## I79_004952 (RING-type E3 ubiquitin transferase) in Cricetulus griseus

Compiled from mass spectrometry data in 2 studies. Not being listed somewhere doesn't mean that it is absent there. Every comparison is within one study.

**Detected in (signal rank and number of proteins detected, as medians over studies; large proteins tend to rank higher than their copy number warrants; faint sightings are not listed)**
  CHO-K1GS cells  no. 1800 of 4700 (1 study)
  CHO-K1 cells  no. 2600 of 5500 (1 study)

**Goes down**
  stationary phase (168 h) vs exponential growth phase (96 h) [non-antibody-producing CHO-K1GS cells grown in shake-flask culture]: 1.7-fold (n=4)